Soluble proteins in December inlet wastewater from ten Catalan treatment plants [1-308 of 616]

Twenty-four-hour composite wastewater was collected in December at the inlets of ten treatment plants in Catalonia serving towns of very different size and industry. The soluble fraction, after centrifugation and 0.2 µm filtration, was concentrated and its proteins identified by shotgun mass spectrometry. Proteins in sewage come mainly from human excreta (urine and feces) and from blood and other residues of livestock processing, so identifications span human, pig, cattle, chicken, rodent, plant and bacterial species.

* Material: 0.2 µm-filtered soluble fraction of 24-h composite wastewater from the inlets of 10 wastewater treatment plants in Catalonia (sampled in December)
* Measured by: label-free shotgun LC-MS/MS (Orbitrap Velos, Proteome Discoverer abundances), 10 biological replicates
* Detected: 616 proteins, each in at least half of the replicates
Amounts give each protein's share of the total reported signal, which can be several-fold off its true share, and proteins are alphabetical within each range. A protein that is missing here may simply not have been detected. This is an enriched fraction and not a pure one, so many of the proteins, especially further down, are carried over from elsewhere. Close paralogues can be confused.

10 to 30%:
gene	protein	matched_species	annotated_in
ALB	Albumin	Sus scrofa	secreted
ALB	Albumin	Homo sapiens	secreted
SERPINB14	Ovalbumin	Gallus gallus	secreted

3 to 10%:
gene_name	protein	organism	annotated_in
ALB	Albumin	Gallus gallus	secreted
ALB	Albumin	Bos taurus	secreted
FCGBP	IgGFc-binding protein	Homo sapiens	secreted
MGAM	Maltase-glucoamylase	Homo sapiens	apical cell membrane
SERPINA1	Alpha-1-antitrypsin	Homo sapiens	secreted and endoplasmic reticulum

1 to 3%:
gene	protein_name	matched_species	annotated_in
ALPI	Intestinal-type alkaline phosphatase	Homo sapiens	cell membrane
AMY1A	Alpha-amylase 1A	Homo sapiens	secreted
AMY2A	Pancreatic alpha-amylase	Homo sapiens	secreted and extracellular space
AZGP1	Zinc-alpha-2-glycoprotein	Homo sapiens	secreted
CPA1	Carboxypeptidase A1	Homo sapiens	secreted
IGHA1	Immunoglobulin heavy constant alpha 1	Homo sapiens	secreted and cell membrane
SERPINA1	Alpha-1-antitrypsin	Sus scrofa	secreted
TF	Serotransferrin	Sus scrofa	secreted

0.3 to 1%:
gene_or_accession	name	organism	annotated_in
ALB	Albumin	Felis catus	secreted
AMBP	Protein AMBP	Homo sapiens	secreted and endoplasmic reticulum
ANPEP	Aminopeptidase N	Homo sapiens	cell membrane
BANGLUC	Glucan endo-1,3-beta-glucosidase	Musa acuminata	
CDHR2	Cadherin-related family member 2	Homo sapiens	apical cell membrane and cell projection
CEACAM5	Cell adhesion molecule CEACAM5	Homo sapiens	cell membrane and apical cell membrane
CELA2A	Chymotrypsin-like elastase family member 2A	Homo sapiens	secreted
CELA3A	Chymotrypsin-like elastase family member 3A	Homo sapiens	
CELA3B	Chymotrypsin-like elastase family member 3B	Homo sapiens	
CPB1	Carboxypeptidase B	Homo sapiens	secreted and zymogen granule lumen
CSTA	Cystatin-A	Homo sapiens	cytoplasm
DPP4	Dipeptidyl peptidase 4	Homo sapiens	secreted and cell membrane
HPX	Hemopexin	Sus scrofa	secreted
IGKC	Immunoglobulin kappa constant	Homo sapiens	secreted and cell membrane
IGLC2	Immunoglobulin lambda constant 2	Homo sapiens	secreted and cell membrane
KLK1	Kallikrein-1	Homo sapiens	
MUC2	Mucin-2	Homo sapiens	secreted
P01791	Ig heavy chain V region HPCM6	Mus musculus	
P01846	Ig lambda chain C region	Sus scrofa	
P02789	Ovotransferrin	Gallus gallus	secreted
PIGR	Polymeric immunoglobulin receptor	Homo sapiens	cell membrane and secreted
SERPINB14B	Ovalbumin-related protein Y	Gallus gallus	secreted
SERPINB6	Serpin B6	Homo sapiens	cytoplasm
TF	Serotransferrin	Bos taurus	secreted
UMOD	Uromodulin	Homo sapiens	apical cell membrane and basolateral cell membrane

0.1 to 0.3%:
gene_name	description	organism	annotated_in
A2M	Alpha-2-macroglobulin	Bos taurus	secreted
ACE	Angiotensin-converting enzyme	Homo sapiens	cell membrane and cytoplasm
ALB	Albumin	Oryctolagus cuniculus	secreted
ALB	Albumin	Ovis aries	secreted
AMY2B	Alpha-amylase 2B	Homo sapiens	secreted
CA1	Carbonic anhydrase 1	Homo sapiens	cytoplasm
CA3	Carbonic anhydrase 3	Sus scrofa	cytoplasm
CD59	CD59 glycoprotein	Homo sapiens	cell membrane and secreted
CUZD1	CUB and zona pellucida-like domain-containing protein 1	Homo sapiens	zymogen granule membrane
DMBT1	Scavenger receptor cysteine-rich domain-containing protein DMBT1	Homo sapiens	secreted
DNASE1	Deoxyribonuclease-1	Canis lupus	secreted and zymogen granule
DNASE1	Deoxyribonuclease-1	Homo sapiens	secreted and zymogen granule
DPEP1	Dipeptidase 1	Homo sapiens	apical cell membrane and cell projection
gdh	NADP-specific glutamate dehydrogenase	Corynebacterium efficiens	
GP2	Pancreatic secretory granule membrane major glycoprotein GP2	Homo sapiens	zymogen granule membrane and secreted
IGKV2-40	Immunoglobulin kappa variable 2-40	Homo sapiens	secreted and cell membrane
KRT10	Keratin, type I cytoskeletal 10	Homo sapiens	secreted and extracellular space
KRT9	Keratin, type I cytoskeletal 9	Homo sapiens	
LCN2	Neutrophil gelatinase-associated lipocalin	Homo sapiens	secreted and cytoplasmic granule lumen
MEP1A	Meprin A subunit alpha	Homo sapiens	membrane
MUC5AC	Mucin-5AC	Homo sapiens	secreted
MUC5B	Mucin-5B	Homo sapiens	secreted
NAALADL1	Aminopeptidase NAALADL1	Homo sapiens	apical cell membrane
P01005	Ovomucoid	Gallus gallus	secreted
P0DOX2	Immunoglobulin alpha-2 heavy chain	Homo sapiens	secreted and cell membrane
Q28133	Allergen Bos d 2	Bos taurus	secreted
SERPINA3	Alpha-1-antichymotrypsin	Homo sapiens	secreted
SERPINB1	Leukocyte elastase inhibitor	Homo sapiens	secreted and cytoplasm
SI	Sucrase-isomaltase, intestinal	Homo sapiens	apical cell membrane
TF	Serotransferrin	Homo sapiens	secreted
TMPRSS15	Enteropeptidase	Homo sapiens	membrane
TTR	Transthyretin	Homo sapiens	secreted and cytoplasm
TTR	Transthyretin	Gallus gallus	secreted

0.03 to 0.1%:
gene_or_accession	name	organism	annotated_in
A2M	Alpha-2-macroglobulin	Homo sapiens	secreted
ACT1A	Actinidain	Actinidia chinensis	
AGA	N(4)-(beta-N-acetylglucosaminyl)-L-asparaginase	Homo sapiens	lysosome
ALB	Albumin	Canis lupus	secreted
ANPEP	Aminopeptidase Ey	Gallus gallus	cell membrane
APOD	Apolipoprotein D	Homo sapiens	secreted
apr	Subtilisin BPN'	Bacillus amyloliquefaciens	secreted
C3	Complement C3	Sus scrofa	secreted and cell surface
CDH1	Cadherin-1	Homo sapiens	cell junction and adherens junction
CDHR5	Cadherin-related family member 5	Homo sapiens	apical cell membrane and cell projection
CEACAM1	Cell adhesion molecule CEACAM1	Homo sapiens	cell membrane and lateral cell membrane
CEACAM6	Cell adhesion molecule CEACAM6	Homo sapiens	cell membrane and apical cell membrane
CLCA1	Calcium-activated chloride channel regulator 1	Homo sapiens	secreted and extracellular space
CTRC	Chymotrypsin-C	Homo sapiens	
ENO3	Beta-enolase	Sus scrofa	cytoplasm
ENPP7	Ectonucleotide pyrophosphatase/phosphodiesterase family member 7	Homo sapiens	cell membrane
FABP1	Fatty acid-binding protein, liver	Sus scrofa	cytoplasm
FLNC	Filamin-C	Homo sapiens	cytoplasm and membrane
gap	Glyceraldehyde-3-phosphate dehydrogenase	Streptococcus pyogenes	cytoplasm
GAPD	Glyceraldehyde-3-phosphate dehydrogenase	Mastigamoeba balamuthi	cytoplasm
GPD	Glyceraldehyde-3-phosphate dehydrogenase	Cutaneotrichosporon curvatum	cytoplasm
HPX	Hemopexin	Bos taurus	secreted
IAT2	Alpha-amylase/trypsin inhibitor CMb	Hordeum vulgare	secreted
JCHAIN	Immunoglobulin J chain	Homo sapiens	secreted
KRT16	Keratin, type I cytoskeletal 16	Homo sapiens	
LCN1	Lipocalin-1	Homo sapiens	secreted
LGALS3BP	Galectin-3-binding protein	Homo sapiens	secreted and extracellular space
MDH1	Malate dehydrogenase, cytoplasmic	Sus scrofa	cytoplasm and cytosol
MDL2	(R)-mandelonitrile lyase 2	Prunus dulcis	
MEP1B	Meprin A subunit beta	Homo sapiens	cell membrane and secreted
ORM1	Alpha-1-acid glycoprotein	Bos taurus	secreted
ORM1	Alpha-1-acid glycoprotein 1	Homo sapiens	secreted
P0DOX5	Immunoglobulin gamma-1 heavy chain	Homo sapiens	secreted and cell membrane
P16348	Aspartic protease inhibitor 11	Solanum tuberosum	vacuole
P17314	Alpha-amylase/trypsin inhibitor CM3	Triticum aestivum	secreted
P27693	Alkaline protease	Alkalihalobacillus alcalophilus	secreted
P29599	Subtilisin BL	Lederbergia lenta	secreted
P58515	Serine protease inhibitor 2	Solanum tuberosum	vacuole
P83053	Pancreatic alpha-amylase	Struthio camelus	secreted and extracellular space
PTGDS	Prostaglandin-H2 D-isomerase	Pongo pygmaeus	rough endoplasmic reticulum and nucleus
REG1A	Lithostathine-1-alpha	Homo sapiens	secreted
RpS27A	Ubiquitin-ribosomal protein eS31 fusion protein	Drosophila melanogaster	cytoplasm and nucleus
SECTM1	Secreted and transmembrane protein 1	Homo sapiens	cell membrane and secreted
SELENBP1	Methanethiol oxidase	Homo sapiens	nucleus and cytoplasm
SERPINB3	Serpin B3	Homo sapiens	cytoplasm
SERPINF2	Alpha-2-antiplasmin	Bos taurus	secreted
SOD1	Superoxide dismutase [Cu-Zn]	Gallus gallus	cytoplasm and nucleus
SOD1	Superoxide dismutase [Cu-Zn]	Homo sapiens	cytoplasm and nucleus
SOD1	Superoxide dismutase [Cu-Zn]	Sus scrofa	cytoplasm and nucleus
TFF2	Trefoil factor 2	Homo sapiens	secreted
TPI1	Triosephosphate isomerase	Sus scrofa	cytoplasm
TPI1	Triosephosphate isomerase	Bos taurus	cytoplasm
TTR	Transthyretin	Sus scrofa	secreted
VNN1	Pantetheinase	Homo sapiens	cell membrane
VTG1	Vitellogenin-1	Gallus gallus	
xylA	Xylose isomerase	Phocaeicola vulgatus	cytoplasm
xylA	Xylose isomerase	Bacteroides fragilis	cytoplasm

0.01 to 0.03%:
gene_or_accession	protein	matched_species	annotated_in
Alb	Albumin	Rattus norvegicus	secreted
AMY2	Pancreatic alpha-amylase	Sus scrofa	secreted and extracellular space
BMY1	Beta-amylase	Hordeum vulgare	
CA1	Carbonic anhydrase 1	Bos taurus	cytoplasm
CA2	Carbonic anhydrase 2	Gallus gallus	cytoplasm and cell membrane
CA2	Carbonic anhydrase 2	Bos taurus	cytoplasm and cell membrane
CA3	Carbonic anhydrase 3	Bos taurus	cytoplasm
CD44	CD44 antigen	Homo sapiens	cell membrane and cell projection
CDH17	Cadherin-17	Homo sapiens	cell membrane
CEACAM8	Cell adhesion molecule CEACAM8	Homo sapiens	cell membrane and cell surface
CFL1	Cofilin-1	Homo sapiens	nucleus and cytoplasm
CKM	Creatine kinase M-type	Gallus gallus	cytoplasm
CKM	Creatine kinase M-type	Sus scrofa	
CP	Capsid protein	Pepper mild mottle virus	virion
CP	Capsid protein	Tomato mosaic virus	virion
CPO	Carboxypeptidase O	Homo sapiens	apical cell membrane
CTRB2	Chymotrypsinogen B2	Homo sapiens	secreted and extracellular space
eno	Enolase	Variovorax paradoxus	cytoplasm and secreted
ENO1	Alpha-enolase	Homo sapiens	cytoplasm and cell membrane
FABP3	Fatty acid-binding protein, heart	Homo sapiens	cytoplasm
FABP3	Fatty acid-binding protein, heart	Sus scrofa	cytoplasm
FABP4	Fatty acid-binding protein, adipocyte	Sus scrofa	cytoplasm and nucleus
FAH	Fumarylacetoacetase	Bos taurus	
FBN1	Fibrillin-1	Bos taurus	secreted and extracellular space
FTL	Ferritin light chain	Homo sapiens	cytoplasmic vesicle and autophagosome
gapdh	Glyceraldehyde-3-phosphate dehydrogenase	Danio rerio	cytoplasm and cytosol
GC	Vitamin D-binding protein	Bos taurus	secreted
gdh	NAD-specific glutamate dehydrogenase	Clostridium symbiosum	
gdhA	NADP-specific glutamate dehydrogenase	Escherichia coli	
gdhA	NADP-specific glutamate dehydrogenase	Unknown prokaryotic	
gdhB	NAD-specific glutamate dehydrogenase	Bacteroides fragilis	
glnA	Glutamine synthetase	Neisseria gonorrhoeae	cytoplasm
gltA	Citrate synthase	Bartonella bacilliformis	
GOT1	Aspartate aminotransferase, cytoplasmic	Sus scrofa	cytoplasm
GPD2	Glyceraldehyde-3-phosphate dehydrogenase 2	Mucor circinelloides	cytoplasm
H2N0D4	Alpha-amylase	Oryzias latipes	secreted
HAG3	11S globulin seed storage protein G3	Helianthus annuus	
HBA	Hemoglobin subunit alpha	Sus scrofa	
HBB	Hemoglobin subunit beta	Sus scrofa	
hcp2	Hydroxylamine reductase 2	Clostridium acetobutylicum	cytoplasm
HP	Haptoglobin	Sus scrofa	secreted
HPD	4-hydroxyphenylpyruvate dioxygenase	Sus scrofa	cytoplasm and endoplasmic reticulum
HPX	Hemopexin	Pongo abelii	secreted
HRNR	Hornerin	Homo sapiens	cytoplasmic granule
HSPA8	Heat shock cognate 71 kDa protein	Bos taurus	cytoplasm and melanosome
IGHG2	Immunoglobulin heavy constant gamma 2	Homo sapiens	secreted and cell membrane
IGHM	Immunoglobulin heavy constant mu	Homo sapiens	secreted and cell membrane
IGHV3-30	Immunoglobulin heavy variable 3-30	Homo sapiens	secreted and cell membrane
IGKV2-30	Immunoglobulin kappa variable 2-30	Homo sapiens	secreted and cell membrane
IGKV2D-24	Probable non-functional immunoglobulin kappa variable 2D-24	Homo sapiens	secreted and cell membrane
IGKV3-20	Immunoglobulin kappa variable 3-20	Homo sapiens	secreted and cell membrane
IGKV3D-11	Immunoglobulin kappa variable 3D-11	Homo sapiens	secreted and cell membrane
IGKV4-1	Immunoglobulin kappa variable 4-1	Homo sapiens	secreted and cell membrane
IGLL5	Immunoglobulin lambda-like polypeptide 5	Homo sapiens	secreted
ITLN1	Intelectin-1	Homo sapiens	cell membrane and secreted
katA	Catalase	Haemophilus influenzae	cytoplasm
KRT5	Keratin, type II cytoskeletal 5	Homo sapiens	cytoplasm
KTI3	Trypsin inhibitor A	Glycine max	
LAP3	Cytosol aminopeptidase	Sus scrofa	cytoplasm
lapA	Alkaline phosphatase L	Pseudomonas aeruginosa	secreted and periplasm
LDHA	L-lactate dehydrogenase A chain	Sus scrofa	cytoplasm
LRG1	Leucine-rich alpha-2-glycoprotein	Homo sapiens	secreted
O23791	Fruit bromelain	Ananas comosus	
omp38	Outer membrane protein Omp38	Acinetobacter baumannii	cell outer membrane and host mitochondrion
ORM2	Alpha-1-acid glycoprotein 2	Homo sapiens	secreted
P01618	Ig kappa chain V region GOM	Canis lupus	
P06872	Anionic trypsin	Canis lupus	secreted and extracellular space
P0DOX7	Immunoglobulin kappa light chain	Homo sapiens	secreted and cell membrane
P19571	Glucan 1,4-alpha-maltohexaosidase	Bacillus sp.	secreted
P20347	Cysteine protease inhibitor 1	Solanum tuberosum	vacuole
P20763	Ig lambda chain C region	Gallus gallus	
P86769	Parvalbumin beta 2	Merluccius paradoxus	
P93693	Serpin-Z1B	Triticum aestivum	
PEBP1	Phosphatidylethanolamine-binding protein 1	Homo sapiens	cytoplasm
PEBP1	Phosphatidylethanolamine-binding protein 1	Bos taurus	cytoplasm
PGAM2	Phosphoglycerate mutase 2	Bos taurus	
PGLYRP1	Peptidoglycan recognition protein 1	Homo sapiens	secreted and cytoplasmic granule
PGLYRP1	Peptidoglycan recognition protein 1	Bos taurus	secreted and cytoplasmic granule
PGM1	Phosphoglucomutase-1	Bos taurus	cytoplasm
PLA2G1B	Phospholipase A2	Homo sapiens	secreted
PPIA	Peptidyl-prolyl cis-trans isomerase A	Sus scrofa	cytoplasm and secreted
Prdx1	Peroxiredoxin-1	Mus musculus	cytoplasm
Q2KIT0	Protein HP-20 homolog	Bos taurus	secreted
Q41484	Serine protease inhibitor 5	Solanum tuberosum	vacuole
Q90629	Trypsin II-P29	Gallus gallus	secreted and extracellular space
Reut_A2057	3-hydroxylaminophenol mutase	Cupriavidus pinatubonensis	
RGN	Regucalcin	Gallus gallus	cytoplasm
RGN	Regucalcin	Sus scrofa	cytoplasm
SAL1	Salivary lipocalin	Sus scrofa	secreted
SELENBP1	Methanethiol oxidase	Bos taurus	nucleus and cytoplasm
selenbp1	Methanethiol oxidase	Xenopus tropicalis	nucleus and cytoplasm
SERPINA3-1	Serpin A3-1	Bos taurus	cytoplasmic vesicle and secretory vesicle
SERPINA3-4	Serpin A3-4	Bos taurus	cytoplasmic vesicle and secretory vesicle
SERPINA3-5	Serpin A3-5	Bos taurus	cytoplasmic vesicle and secretory vesicle
SERPINB1	Leukocyte elastase inhibitor	Sus scrofa	secreted and cytoplasm
SERPINB4	Serpin B4	Homo sapiens	cytoplasm
SIAE	Sialate O-acetylesterase	Homo sapiens	lysosome and cytoplasm
SMPDL3B	Acid sphingomyelinase-like phosphodiesterase 3b	Homo sapiens	secreted and cell membrane
SPINK5	Ovoinhibitor	Gallus gallus	secreted
TCAP	Telethonin	Bos taurus	cytoplasm and myofibril
TPI1	Triosephosphate isomerase	Gallus gallus	cytoplasm
TTR	Transthyretin	Bos taurus	secreted
XPNPEP2	Xaa-Pro aminopeptidase 2	Homo sapiens	cell membrane

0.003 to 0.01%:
gene_or_accession	protein	matched_species	annotated_in
AHSG	Alpha-2-HS-glycoprotein	Sus scrofa	secreted
ALB	Albumin	Mesocricetus auratus	secreted
Alpi	Intestinal-type alkaline phosphatase 1	Rattus norvegicus	cell membrane
Amy1	Alpha-amylase 1	Mus musculus	secreted
Amy2	Pancreatic alpha-amylase	Rattus norvegicus	secreted and extracellular space
araA	L-arabinose isomerase	Phocaeicola vulgatus	
BLVRB	Flavin reductase (NADPH)	Homo sapiens	cytoplasm
calm	Calmodulin	Oreochromis mossambicus	
CAT	Catalase	Bos taurus	peroxisome
CAT	Catalase	Callithrix jacchus	peroxisome
CLEC3B	Tetranectin	Bos taurus	secreted
CLPS	Colipase	Homo sapiens	secreted
CP	Ceruloplasmin	Homo sapiens	secreted
CPQ	Carboxypeptidase Q	Homo sapiens	endoplasmic reticulum and Golgi
CTSH	Pro-cathepsin H	Homo sapiens	lysosome
eno	Enolase	Streptococcus thermophilus	cytoplasm and secreted
eno	Enolase	Moorella thermoacetica	cytoplasm and secreted
eno	Enolase	Clostridium botulinum	cytoplasm and secreted
eno	Enolase	Bacteroides fragilis	cytoplasm and secreted
ENO3	Beta-enolase	Bos taurus	cytoplasm
ENO3	Beta-enolase	Gallus gallus	cytoplasm
EZR	Ezrin	Homo sapiens	apical cell membrane and cell projection
FGG	Fibrinogen gamma-B chain	Bos taurus	secreted
fhs	Formate--tetrahydrofolate ligase	Clostridioides difficile	
FLNA	Filamin-A	Homo sapiens	cytoplasm and cell cortex
FTL	Ferritin light chain	Sus scrofa	cytoplasmic vesicle and autophagosome
GAPDH	Glyceraldehyde-3-phosphate dehydrogenase	Homo sapiens	cytoplasm and cytosol
GSTM2	Glutathione S-transferase 2	Gallus gallus	cytoplasm
GSTP1	Glutathione S-transferase P	Sus scrofa	cytoplasm and mitochondrion
HBB	Hemoglobin subunit beta	Coturnix japonica	
hcp	Hydroxylamine reductase	Desulfitobacterium hafniense	cytoplasm
HSPA5	Endoplasmic reticulum chaperone BiP	Homo sapiens	endoplasmic reticulum and melanosome
HSPD1	60 kDa heat shock protein, mitochondrial	Homo sapiens	mitochondrion
IGKV6-21	Immunoglobulin kappa variable 6-21	Homo sapiens	secreted and cell membrane
ITIH4	Inter-alpha-trypsin inhibitor heavy chain H4	Sus scrofa	secreted
KRT14	Keratin, type I cytoskeletal 14	Homo sapiens	cytoplasm and nucleus
LAMP1	Lysosome-associated membrane glycoprotein 1	Homo sapiens	lysosome and endosome membrane
LTF	Lactotransferrin	Homo sapiens	secreted and cytoplasmic granule
LTP1	Non-specific lipid-transfer protein 1	Hordeum vulgare	
mdh	Malate dehydrogenase	Parabacteroides distasonis	
MGAM2	Probable maltase-glucoamylase 2	Homo sapiens	membrane
MME	Neprilysin	Pongo abelii	cell membrane
nosZ	Nitrous-oxide reductase	Cupriavidus necator	periplasm
NPC2	NPC intracellular cholesterol transporter 2	Macaca fascicularis	secreted and endoplasmic reticulum
oprI	Major outer membrane lipoprotein	Pseudomonas aeruginosa	cell outer membrane
P01085	Alpha-amylase inhibitor 0.19	Triticum aestivum	secreted
P07435	Odorant-binding protein	Bos taurus	secreted
P24296	Non-specific lipid-transfer protein	Triticum aestivum	
P24337	Hydrophobic seed protein	Glycine max	
P28724	NADP-specific glutamate dehydrogenase	Giardia intestinalis	
P28814	Barwin	Hordeum vulgare	
P86747	Parvalbumin beta 2	Merluccius australis	
P93692	Serpin-Z2B	Triticum aestivum	
PARK7	Parkinson disease protein 7 homolog	Bos taurus	cell membrane and cytoplasm
PAZ1	Serpin-Z4	Hordeum vulgare	
pckA	Phosphoenolpyruvate carboxykinase (ATP)	Parabacteroides distasonis	cytoplasm
PGAM1	Phosphoglycerate mutase 1	Pongo abelii	
PGAM1	Phosphoglycerate mutase 1	Gallus gallus	
phoA2	Alkaline phosphatase L	Pseudomonas aeruginosa	secreted and periplasm
PIP	Prolactin-inducible protein	Homo sapiens	secreted
PRDX2	Peroxiredoxin-2	Sus scrofa	cytoplasm
PTGR1	Prostaglandin reductase 1	Sus scrofa	cytoplasm
PVALB	Parvalbumin alpha	Macaca fuscata	
Q9ST57	Serpin-Z2A	Triticum aestivum	
Q9ST58	Serpin-Z1C	Triticum aestivum	
RIDA	2-iminobutanoate/2-iminopropanoate deaminase	Bos taurus	cytoplasm and nucleus
S100A8	Protein S100-A8	Homo sapiens	secreted and cytoplasm
SERPINA1	Alpha-1-antiproteinase	Bos taurus	secreted
SERPINA3-7	Serpin A3-7	Bos taurus	cytoplasmic vesicle and secretory vesicle
SERPINB12	Serpin B12	Homo sapiens	cytoplasm
SERPINB6	Serpin B6	Bos taurus	cytoplasm
TAP1	Suberization-associated anionic peroxidase 1	Solanum lycopersicum	secreted
TL1	Thaumatin-like protein 1a	Malus domestica	secreted
xylA	Xylose isomerase	Bifidobacterium adolescentis	cytoplasm

Albumins from several species, chicken ovalbumin and alpha-1-antitrypsin head the list, reflecting blood and egg residues alongside human material. Pancreatic digestive enzymes (pancreatic alpha-amylase, carboxypeptidases A1 and B, elastases) and intestinal brush-border enzymes (maltase-glucoamylase, intestinal alkaline phosphatase, aminopeptidase N, dipeptidyl peptidase 4) point to feces, salivary alpha-amylase 1A is also present, and uromodulin marks urine. Each plant serves a different population and mix of industries, so the proteins pooled here vary a lot from site to site.